DR1, Down-regulator of transcription 1 in Bos taurus

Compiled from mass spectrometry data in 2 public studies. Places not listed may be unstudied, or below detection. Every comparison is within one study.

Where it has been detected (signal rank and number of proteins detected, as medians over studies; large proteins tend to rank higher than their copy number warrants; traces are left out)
  testis [no. 950 of 4400 (1 study)]
  MDBK cells (Bos taurus with Caprine alphaherpesvirus 1) [no. 2000 of 3100 (1 study)]
  MDBK cells [no. 2000 of 3100 (1 study)]